QRICH1, DUF3504 domain-containing protein, Gallus gallus

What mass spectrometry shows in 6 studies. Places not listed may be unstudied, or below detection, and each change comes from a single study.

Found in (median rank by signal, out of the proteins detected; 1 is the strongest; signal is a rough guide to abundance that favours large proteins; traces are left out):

- midbrain: no. 1900 of 5800 (1 study)
- chondrogenic micromass culture: no. 2000 of 5900 (1 study)
- bursa of Fabricius (Gallus gallus with Reticuloendotheliosis virus): no. 2200 of 5600 (1 study)
- DT40 cells: no. 2400 of 5100 (2 studies, 2200 to 2500)

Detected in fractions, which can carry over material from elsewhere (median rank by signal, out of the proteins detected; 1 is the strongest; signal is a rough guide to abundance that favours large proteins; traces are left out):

- DT40 cells, chromatin: no. 1500 of 5700 (1 study)

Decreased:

- chondrogenic micromass cultures from chicken embryonic limb bud chondroprogenitor cells; day 15 vs day 1 of chondrogenic culture: 2.7× (n=3)

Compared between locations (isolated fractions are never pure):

- Gallus gallus embryo cells; migrasomes (collagen) vs cell body: 1.4× lower (n=3)
- Gallus gallus embryo cells; migrasomes (trypsin) vs cell body: 1.6× lower (n=2)